**SAOUHSC_01256, Insulinase family protein in Staphylococcus aureus**

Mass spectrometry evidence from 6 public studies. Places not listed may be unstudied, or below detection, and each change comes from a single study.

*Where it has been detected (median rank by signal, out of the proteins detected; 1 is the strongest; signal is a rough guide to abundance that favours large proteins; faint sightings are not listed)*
- cultured cells | no. 640 of 1500 (5 studies, 610 to 780)

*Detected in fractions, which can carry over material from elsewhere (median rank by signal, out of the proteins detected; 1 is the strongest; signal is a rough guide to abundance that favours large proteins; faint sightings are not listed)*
- cultured cells, culture medium | no. 240 of 800 (1 study)

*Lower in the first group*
- monensin-resistant mutant 1 vs susceptible parent strain — Staphylococcus aureus USA300 JE2 strains grown in Mueller-Hinton broth — 1.6× (n=2)
- monensin-resistant mutant 2 vs susceptible parent strain — Staphylococcus aureus USA300 JE2 strains grown in Mueller-Hinton broth — 1.6× (n=2)
- monensin-resistant mutant 3 vs susceptible parent strain — Staphylococcus aureus USA300 JE2 strains grown in Mueller-Hinton broth — 1.3× (n=2)
- monensin-resistant mutant 4 vs susceptible parent strain — Staphylococcus aureus USA300 JE2 strains grown in Mueller-Hinton broth — 1.4× (n=2)